UTX (Ubiquitously transcribed TPR on X) homolog (utx-1) in Caenorhabditis elegans

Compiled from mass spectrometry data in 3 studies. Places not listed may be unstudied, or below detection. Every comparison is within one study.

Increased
- day 6 vs day 0, wild type [insoluble protein aggregates from Caenorhabditis elegans]: 4.8-fold (n=3)
- ufd-3 mutant vs wild type [whole Caenorhabditis elegans worms]: 3.3-fold (n=3)
- cisplatin (300 ug/ml, 6 h) vs untreated, in sek-1 mutants [1-day-old adult Caenorhabditis elegans sek-1 mutant worms]: 1.3-fold (n=4)